Daphnia magna EOG090X07AW (EOG090X07AW) [A0A4Y7MNS1]

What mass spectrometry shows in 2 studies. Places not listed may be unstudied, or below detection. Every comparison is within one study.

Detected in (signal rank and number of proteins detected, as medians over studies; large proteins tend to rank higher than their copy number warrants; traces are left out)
- whole body; no. 1900 of 4400 (1 study)
- gut; no. 2200 of 5000 (1 study)
- whole organism; no. 1500 of 2300 (1 study)